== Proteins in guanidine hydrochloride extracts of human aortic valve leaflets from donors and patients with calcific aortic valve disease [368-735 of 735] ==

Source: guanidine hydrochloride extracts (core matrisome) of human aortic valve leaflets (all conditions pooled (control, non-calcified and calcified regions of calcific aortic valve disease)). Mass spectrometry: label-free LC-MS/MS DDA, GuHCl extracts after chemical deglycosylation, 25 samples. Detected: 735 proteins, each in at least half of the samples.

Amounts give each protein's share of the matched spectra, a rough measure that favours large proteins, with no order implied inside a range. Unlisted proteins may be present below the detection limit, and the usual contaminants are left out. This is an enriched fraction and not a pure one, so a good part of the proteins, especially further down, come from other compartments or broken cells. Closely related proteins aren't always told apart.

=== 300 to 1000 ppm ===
Symbol	Usual location
AK1	cytoplasm
ANXA11	cytoplasm and melanosome
ATP5ME	mitochondrion
CAPZA1	cytoplasm and cytoskeleton
CDH1	cell junction and adherens junction
CFD	secreted
CHCHD3	mitochondrion and cytoplasm
CILP2	secreted and extracellular space
COL3A1	secreted and extracellular space
COL5A1	secreted and extracellular space
COL5A3	secreted and extracellular space
COX5A	mitochondrion
CPB2	secreted
CRIP2	
CTSF	lysosome
DSTN	
ECM2	secreted and extracellular space
EEF1D	nucleus
F10	secreted
FHL2	cytoplasm and nucleus
GLIPR2	Golgi
GNAI2	cytoplasm and cytoskeleton
GPX1	cytoplasm and mitochondrion
GSTO1	cytoplasm and cytosol
H2AC1	nucleus and chromosome
HABP2	secreted
HBD	
HNRNPM	nucleus and nucleolus
HPR	secreted
IGHV3-15	secreted and cell membrane
IGHV3-7	secreted and cell membrane
IGHV3-74	secreted and cell membrane
IGHV4-34	secreted and cell membrane
IGKV3-20	secreted and cell membrane
IGKV4-1	secreted and cell membrane
IL17D	secreted
JCHAIN	secreted
LPA	
MECP2	nucleus
NDUFB10	mitochondrion
NME2	cytoplasm and cell projection
NPM1	nucleus and nucleolus
PABPC1	cytoplasm and stress granule
PCBP1	nucleus and cytoplasm
PON1	secreted and extracellular space
PRDX2	cytoplasm
PTGDS	rough endoplasmic reticulum and nucleus
RAN	nucleus and cytoplasm
RPL13	cytoplasm
RPL18	cytoplasm and cytosol
RPL23A	cytoplasm and nucleus
RPL7	cytoplasm
RPLP2	
RPS17	cytoplasm and nucleus
RPS23	cytoplasm and cytosol
RPS24	cytoplasm and nucleus
RPS25	cytoplasm
RUVBL2	nucleus and nucleoplasm
S100A6	nucleus and cytoplasm
SERPINA10	secreted
SERPINA4	secreted
SLPI	secreted
SPP2	secreted
TMOD1	cytoplasm and cytoskeleton
TMSB4X	cytoplasm and cytoskeleton
TUFM	mitochondrion
YWHAZ	cytoplasm and melanosome

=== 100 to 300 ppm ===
Gene name	Usual location
ACAA2	mitochondrion
ACTR1A	cytoplasm and cytoskeleton
AK3	mitochondrion
ALDOC	
ANGPTL4	secreted and extracellular space
APOC2	secreted
APOF	secreted
ARF4	Golgi and membrane
ARHGDIA	cytoplasm
ARPC2	cytoplasm and cytoskeleton
ARPC3	cytoplasm and cytoskeleton
ARPC5	cytoplasm and cytoskeleton
ATP5F1D	mitochondrion
BAG2	
BLVRB	cytoplasm
BST1	cell membrane
C2	secreted and cell surface
C4A	secreted and synapse
C4BPB	secreted
CALU	endoplasmic reticulum and Golgi
CAPG	nucleus and cytoplasm
CAPZA2	
CAPZB	cytoplasm and cytoskeleton
CAT	peroxisome
CAVIN2	cytoplasm and cytosol
CBR1	cytoplasm
CCL18	secreted
CCN2	secreted and extracellular space
CCT2	cytoplasm
CCT6A	cytoplasm
CD109	cell membrane
CD163	secreted and cell membrane
CD44	cell membrane and cell projection
CD55	cell membrane and secreted
CD59	cell membrane and secreted
CFHR2	secreted
CFI	secreted and extracellular space
CHMP4B	cytoplasm and cytosol
CHST14	Golgi
CISD1	mitochondrion
CKAP4	endoplasmic reticulum and cell membrane
CLIC1	nucleus and cytoplasm
CLTC	cytoplasmic vesicle membrane and membrane
CNN1	
CNPY2	endoplasmic reticulum
COL21A1	secreted and extracellular space
COL8A1	secreted and extracellular space
COX6B1	mitochondrion
CRYZ	cytoplasm
CSTB	cytoplasm and nucleus
CXCL12	secreted
DARS1	cytoplasm and cytosol
DBN1	cytoplasm and cell projection
DDAH2	cytoplasm and mitochondrion
DKK2	secreted
DLD	mitochondrion and nucleus
DLST	mitochondrion and nucleus
DYNLL1	cytoplasm and cytoskeleton
DYNLRB1	cytoplasm and cytoskeleton
ECH1	mitochondrion and peroxisome
ECHS1	mitochondrion
EEA1	cytoplasm and early endosome membrane
EEF1B2	
EIF5A	cytoplasm and nucleus
ELN	secreted and extracellular space
ERP44	endoplasmic reticulum
ETFA	mitochondrion
ETFB	mitochondrion
FAM180A	secreted
FGF2	secreted and nucleus
FSCN1	cytoplasm and cytosol
GGT5	membrane
H1-0	nucleus and chromosome
H1-10	nucleus and chromosome
H2BC11	nucleus and chromosome
HADH	mitochondrion
HAPLN3	secreted and extracellular space
HDLBP	cytoplasm and nucleus
HLA-A	cell membrane and endoplasmic reticulum
HLA-DRB1	cell membrane and endoplasmic reticulum
HNRNPA1	nucleus and cytoplasm
HNRNPA2B1	nucleus and nucleoplasm
HNRNPA3	nucleus
HNRNPD	nucleus and cytoplasm
HNRNPH1	nucleus and nucleoplasm
HNRNPUL2	nucleus
HSD17B4	peroxisome
HSPA2	cytoplasm and cytoskeleton
HSPB6	cytoplasm and nucleus
HTRA3	secreted
IGFBP5	secreted and cytoplasm
IGHV1-18	secreted and cell membrane
IGHV1-69D/IGHV1-69	secreted and cell membrane
IGHV3-30-5	secreted and cell membrane
IGHV3-49	secreted and cell membrane
IGHV5-51	secreted and cell membrane
IGKV1-6	secreted and cell membrane
IGKV2-40	secreted and cell membrane
IGKV2D-24	secreted and cell membrane
IGKV3-11	secreted and cell membrane
IGLV3-16	secreted and cell membrane
IGLV3-21	secreted and cell membrane
IMMT	mitochondrion
ISLR	secreted
ITGB1	cell membrane and cell projection
ITM2B	Golgi and cell membrane
KANK2	cytoplasm and mitochondrion
KLKB1	secreted
LAMP1	lysosome and endosome membrane
LAMP2	lysosome and endosome membrane
LDHA	cytoplasm
LFNG	Golgi
LGALS3BP	secreted and extracellular space
LIMS1	cell junction and focal adhesion
LMNB1	nucleus
LOX	secreted and extracellular space
LPP	nucleus and cytoplasm
LRRC17	secreted and extracellular space
MACROH2A2	nucleus and chromosome
MAOB	mitochondrion
MDK	secreted
MFAP2	secreted and extracellular space
MGAT1	Golgi and cytoplasm
MGAT3	Golgi
MIA	secreted
MMP2	secreted and extracellular space
MMP23B	endoplasmic reticulum and membrane
MST1	secreted
MYDGF	secreted and endoplasmic reticulum
MYO1D	cytoplasm and perikaryon
NAP1L1	nucleus and melanosome
NDUFA13	mitochondrion and nucleus
NDUFA5	mitochondrion
NDUFA7	mitochondrion
NDUFA8	mitochondrion
NDUFS1	mitochondrion
NDUFS6	mitochondrion
NONO	nucleus and nucleolus
NUCB1	Golgi and cytoplasm
NUCB2	Golgi and membrane
OAF	
ORM2	secreted
OXCT1	mitochondrion
PCMT1	cytoplasm and cytosol
PCYOX1	lysosome
PDHB	mitochondrion
PDLIM7	cytoplasm and cytoskeleton
PGAM1	
PGLYRP2	secreted and membrane
PLAC9	secreted
PLS3	cytoplasm
PLTP	secreted and nucleus
PLXDC2	membrane
PML	nucleus and nucleoplasm
PODNL1	secreted and extracellular space
PRDX4	cytoplasm and endoplasmic reticulum
PRKAR2A	cytoplasm and cell membrane
PSMC4	cytoplasm and nucleus
PTGES3	cytoplasm
PTN	secreted
PTPRS	cell membrane and cell projection
PTX3	secreted
RAB11B	recycling endosome membrane and cytoplasmic vesicle
RAB1A	Golgi and endoplasmic reticulum
RAB5A	cell membrane and early endosome membrane
RAB7A	cytoplasmic vesicle and phagosome membrane
RAC1	cell membrane and melanosome
RACK1	cell membrane and cytoplasm
RALY	nucleus
RAP1A	cell membrane and cytoplasm
RBP4	secreted
RCN3	endoplasmic reticulum
RNASE3	secreted
RNH1	cytoplasm and nucleus
RPL11	nucleus and nucleolus
RPL12	cytoplasm
RPL13A	cytoplasm
RPL18A	cytoplasm
RPL19	cytoplasm
RPL21	cytoplasm and cytosol
RPL22	cytoplasm
RPL23	cytoplasm
RPL27	cytoplasm and cytosol
RPL27A	cytoplasm
RPL30	cytoplasm
RPL31	cytoplasm
RPL35	cytoplasm
RPL35A	cytoplasm
RPL36	cytoplasm and cytosol
RPL38	cytoplasm
RPL5	cytoplasm and nucleus
RPS10	cytoplasm and nucleus
RPS12	cytoplasm and nucleus
RPS15	cytoplasm
RPS15A	cytoplasm and nucleus
RPS26	cytoplasm and cytosol
RPS28	cytoplasm and cytosol
RPS29	cytoplasm and cytosol
RPS7	cytoplasm and cytoskeleton
RPSA	cell membrane and cytoplasm
RRAS	cell membrane
RTCB	nucleus and cytoplasm
RUVBL1	nucleus and nucleoplasm
S100A13	cytoplasm and secreted
S100A4	secreted and nucleus
S100A8	secreted and cytoplasm
S100A9	secreted and cytoplasm
SAMHD1	nucleus and chromosome
SBSPON	secreted and extracellular space
SDHB	mitochondrion
SELENOP	secreted
SEPTIN8	cytoplasm and cytoskeleton
SERPINA5	secreted and extracellular space
SERPINB1	secreted and cytoplasm
SERPINF2	secreted
SFPQ	nucleus and cytoplasm
SH3BGRL	cytoplasm and cytosol
SNRPD3	cytoplasm and cytosol
SOD1	cytoplasm and nucleus
SORBS1	cell junction and adherens junction
SORBS3	cell junction and cytoplasm
SPARC	secreted and extracellular space
SRP14	cytoplasm
SRPX	cell surface
SSBP1	mitochondrion
SUCLG1	mitochondrion
SULF1	endoplasmic reticulum and Golgi
SUSD2	cell membrane
THSD4	secreted and extracellular space
TIMP1	secreted
TMOD3	cytoplasm and cytoskeleton
TNFSF13	secreted
TNS1	cell surface and cell junction
TPP1	lysosome and melanosome
TRIM28	nucleus
TUBB3	cytoplasm and cytoskeleton
TUBB6	cytoplasm and cytoskeleton
TXN	nucleus and cytoplasm
UQCRB	mitochondrion
UQCRH	mitochondrion
VDAC2	mitochondrion and membrane
VWA1	secreted and extracellular space
WDR1	cytoplasm and cytoskeleton
YBX1	cytoplasm and nucleus
YWHAB	cytoplasm and melanosome
YWHAG	cytoplasm and cytosol
ZYX	cytoplasm and cytoskeleton

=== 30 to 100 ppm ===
Gene	Usual location
AKR1B1	cytoplasm
ARF1	Golgi and synapse
ATP5PB	mitochondrion
ATP6V1E1	apical cell membrane and cytoplasmic vesicle
CD34	membrane
CKB	cytoplasm and cytosol
CORO1C	cell membrane and cell projection
COX6C	mitochondrion
DBI	endoplasmic reticulum and Golgi
DDX1	nucleus and cytoplasm
DYNC1I2	cytoplasm and cytoskeleton
EMC2	endoplasmic reticulum
EMILIN2	secreted and extracellular space
F12	secreted
GDI2	cytoplasm and membrane
GPX4	mitochondrion and cytoplasm
H1-5	nucleus and chromosome
HLA-DRA	cell membrane and endoplasmic reticulum
IDH2	mitochondrion
IGKV3D-15	secreted and cell membrane
ILK	cell junction and focal adhesion
LAMTOR3	late endosome membrane
LASP1	cytoplasm and cell cortex
NDUFB9	mitochondrion
NDUFV2	mitochondrion
NEXN	cytoplasm and cytoskeleton
P0DOX3	secreted and cell membrane
P0DOX6	secreted and cell membrane
PEA15	cytoplasm
PLXNB2	cell membrane
PPIC	cytoplasm
PPT1	lysosome and secreted
PRDX6	cytoplasm and lysosome
PSMB1	cytoplasm and nucleus
RBBP4	nucleus and chromosome
RCN1	endoplasmic reticulum
RPL37A	cytoplasm
RSU1	
S100B	cytoplasm and nucleus
SEPTIN10	cytoplasm and cytoskeleton
SH3BGRL3	cytoplasm and cytosol
SKP1	
SLC25A5	mitochondrion and membrane
SNRPD2	cytoplasm and cytosol
SNX1	endosome membrane and Golgi
SPON1	secreted and extracellular space
STOM	cell membrane and cytoplasm
THBS4	endoplasmic reticulum and sarcoplasmic reticulum
TJP1	cell membrane and cell junction
TKT	
TMOD2	cytoplasm and cytoskeleton
TPR	nucleus and nuclear pore complex
TPT1	cytoplasm
VAT1	cytoplasm and mitochondrion